# Trypanosoma cruzi p22 protein, putative (Tc00.1047053509965.290)

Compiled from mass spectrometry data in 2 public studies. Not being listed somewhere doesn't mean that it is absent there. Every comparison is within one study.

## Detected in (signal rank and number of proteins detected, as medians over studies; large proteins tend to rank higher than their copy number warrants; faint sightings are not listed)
epimastigotes [#400 of 7500 (1 study)]
cultured cells [#240 of 1900 (1 study)]
amastigotes [#560 of 4700 (1 study)]
cultured cells [#470 of 1900 (1 study)]
trypomastigotes [#700 of 3400 (1 study)]